Title: pdxka – Pyridoxal kinase, Danio rerio [B0S7H1]

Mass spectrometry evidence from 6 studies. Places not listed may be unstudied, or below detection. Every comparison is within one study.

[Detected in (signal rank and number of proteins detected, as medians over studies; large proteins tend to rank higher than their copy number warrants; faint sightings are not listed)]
• gastrointestinal tract  #210 of 1700 (1 study)
• eye  #330 of 2700 (1 study)
• medulla oblongata  #280 of 580 (1 study)
• telencephalon  #430 of 700 (1 study)
• tectum and habenula  #450 of 720 (1 study)
• larval trunk  #2000 of 5700 (1 study)
• liver  #3600 of 5200 (1 study)

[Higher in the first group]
• day 28 (late stationary phase) vs day 4 (early exponential phase) [zebrafish PAC2 embryonic cell line cultured cells]: 1.8× (n=3)
• day 18 (early stationary phase) vs day 7 (mid-exponential phase) [zebrafish PAC2 embryonic cell line cultured cells]: 1.5× (n=3)